Title: Nadsyn (Glutamine-dependent NAD(+) synthetase) in Drosophila melanogaster [Q9VYA0]

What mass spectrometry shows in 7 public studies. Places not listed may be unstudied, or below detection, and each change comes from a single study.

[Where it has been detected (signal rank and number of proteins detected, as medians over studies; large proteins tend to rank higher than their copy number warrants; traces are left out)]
* preblastoderm embryo extract; no. 1000 of 2500 (1 study)
* larva; no. 2200 of 5100 (2 studies, 2000 to 2300)
* prepupa; no. 2700 of 6900 (1 study)
* head; no. 2600 of 5800 (2 studies, 2200 to 3000)
* S2R+ cells; no. 2900 of 4200 (1 study)

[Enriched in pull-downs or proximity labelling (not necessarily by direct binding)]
* anti-GFP pull-downs from salivary glands of third instar Drosophila melanogaster larvae | MIM-Emerald pull-down vs yw control pull-down | 5.2-fold (n=4)